CASP6 – Caspase 6 in Sus scrofa [A0A5G2QXI3]

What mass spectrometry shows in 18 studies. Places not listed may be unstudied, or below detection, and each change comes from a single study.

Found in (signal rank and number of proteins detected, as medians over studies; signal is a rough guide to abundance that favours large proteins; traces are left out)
jejunum; #390 of 3500 (1 study)
duodenum; #480 of 3500 (1 study)
stomach fundus; #440 of 2400 (1 study)
ileum; #560 of 3300 (1 study)
pancreatic ductal organoids; #1100 of 8300 (1 study)
stomach pylorus; #700 of 3000 (1 study)
pancreas; #1200 of 6500 (2 studies, 670 to 1700)
distal colon; #850 of 3200 (1 study)
cecum; #940 of 3500 (1 study)
endometrium; #1200 of 5100 (1 study)
jejunum; #630 of 1300 (1 study)
jejunum (Sus scrofa domesticus with Porcine epidemic diarrhea virus); #620 of 1300 (1 study)
small intestine submucosa; #640 of 1300 (1 study)
lung; #1300 of 4600 (1 study)
liver; #1500 of 5600 (1 study)
peripheral blood mononuclear cells; #1100 of 2800 (1 study)
lung; #1700 of 6100 (1 study)
longissimus dorsi muscle; #1600 of 5100 (1 study)
kidney; #1700 of 3300 (1 study)
lung upper lobe; #1900 of 2900 (1 study)
lung lower lobe; #2000 of 3200 (1 study)
anterior pituitary cells; #2800 of 6400 (1 study)
pituitary gland; #2900 of 6400 (1 study)

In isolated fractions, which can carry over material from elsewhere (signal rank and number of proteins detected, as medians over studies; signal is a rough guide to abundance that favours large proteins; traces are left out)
seminal plasma, extracellular vesicles; #460 of 1700 (1 study)

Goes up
Duchenne muscular dystrophy model (DMD exon 52 deletion) vs wild type [skeletal muscle (tibialis cranialis) of 3.5-month-old pigs]: 1.8× (n=3)

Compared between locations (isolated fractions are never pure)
jejunum vs proximal colon [gastrointestinal mucus of adult pig]: 1.4× higher (n=3)